Pseudomonas aeruginosa UDP-N-acetylmuramoylalanine--D-glutamate ligase (murD)

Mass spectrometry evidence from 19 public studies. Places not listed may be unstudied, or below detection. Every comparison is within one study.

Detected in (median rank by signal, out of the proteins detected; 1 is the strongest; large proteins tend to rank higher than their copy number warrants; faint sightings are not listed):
* cultured cells (Pseudomonas aeruginosa with Pseudomonas phage WCHPA-P1) | no. 250 of 3400 (1 study)
* cultured cells (Pseudomonas aeruginosa with Pseudomonas phage phiKZ) | no. 510 of 3000 (2 studies, 510 to 520)
* cultured cells | no. 550 of 2700 (16 studies, middle half 400 to 760)
* intracellular in epithelial cells (Pseudomonas aeruginosa with Homo sapiens) | no. 1900 of 4200 (1 study)

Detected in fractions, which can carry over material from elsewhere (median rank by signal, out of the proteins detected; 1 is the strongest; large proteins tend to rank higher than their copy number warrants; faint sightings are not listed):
* cultured cells, polyphosphate granule-enriched pellet | no. 160 of 720 (1 study)
* cultured cells, membranes | no. 800 of 3600 (1 study)